# CFLAR, CASP8 and FADD-like apoptosis regulator in Homo sapiens

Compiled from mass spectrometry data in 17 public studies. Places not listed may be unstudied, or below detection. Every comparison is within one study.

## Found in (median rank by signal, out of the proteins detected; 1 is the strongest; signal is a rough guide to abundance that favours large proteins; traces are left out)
hCMEC/D3 cells [#2000 of 3200 (1 study)]
NCI-H929 cells [#4400 of 8500 (1 study)]
Panc 10.05 cells [#3600 of 5500 (1 study)]
RC-K8 cells [#4400 of 7800 (1 study)]
JJN-3 cells [#4700 of 8400 (1 study)]
lymphoma cell lines [#6000 of 9100 (1 study)]

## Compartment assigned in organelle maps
cytosol [NCI-H727 cells]

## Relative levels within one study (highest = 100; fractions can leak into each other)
HCC1937 cells 100, MDA-MB-231 cells 81, MDA-MB-453 cells 71, HCC1599 cells 67, down to BT-549 cells 45
COG-LL-356h cells 100, Kasumi-10 cells 65, CCRF-SB cells 63, MOLT-14 cells 47, down to MN-60 cells 13

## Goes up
Sendai virus (4 h) vs uninfected, in human fibroblast cells: 1.3-fold (n=2)
Sendai virus (6 h) vs uninfected, in human fibroblast cells: 2.4-fold (n=2)
Sendai virus (8 h) vs uninfected, in human fibroblast cells: 3.8-fold (n=2)
LPS (6 h) vs unstimulated, in human iPSC-derived macrophages (KOLF2 line) differentiated in culture: 3.7-fold (n=3)
stimulation (anti-CD3/CD28, IL-12, IL-18, 18 h) vs IL-2 only, in IL-2 expanded human MAIT cells isolated from blood and cultured: 2-fold (n=4)
palbociclib (24 h) vs DMSO, in human MM.1S multiple myeloma cells: 1.3-fold (n=2)
LPS (4 h) vs untreated, in human monocyte-derived dendritic cells differentiated in culture from blood monocytes: 2.5-fold (n=5)
M1 polarization (LPS + IFN-gamma) vs M2 polarization (IL-4 + IL-13), in in vitro polarized macrophages derived from blood monocytes of healthy donors: quantified only in M1 macrophages (n=3)

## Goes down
non-peripartum cardiomyopathy vs healthy donors, in left ventricular myocardium of adult women: 2-fold (n=4)
IFN-γ (48 h) vs no IFN-γ, both with negative control siRNA, in human NCI-H1944 lung adenocarcinoma cells: 1.5-fold (n=3)
IFN-γ (24 h) vs no IFN-γ, both with PTP4A1 siRNA, in human NCI-H1944 lung adenocarcinoma cells: 1.4-fold (n=3)
JNJ-64619178 plus indisulam (96 h) vs DMSO, in human PSN1 pancreatic cancer cells: 2.1-fold (n=8)
1 mM glyoxal (48 h) vs untreated, in primary human umbilical vein endothelial cells (HUVEC): 2.9-fold (n=4)